CTHT_0063830 (60S ribosomal protein L10-like protein) in Chaetomium thermophilum

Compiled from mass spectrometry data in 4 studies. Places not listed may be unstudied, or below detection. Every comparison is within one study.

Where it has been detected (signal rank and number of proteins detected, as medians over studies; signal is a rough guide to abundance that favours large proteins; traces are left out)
cultured cells: no. 48 of 5000 (1 study)
mycelium: no. 510 of 3700 (1 study)

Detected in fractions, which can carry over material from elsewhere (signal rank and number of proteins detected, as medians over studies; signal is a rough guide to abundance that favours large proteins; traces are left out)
cultured cells, high-molecular-weight SEC fractions: no. 86 of 3000 (1 study)

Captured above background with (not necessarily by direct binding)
IgG-Sepharose TAP pull-outs from mycelium of Chaetomium thermophilum | Naa15 pull-down vs untagged wild-type control | 6.3× (n=3)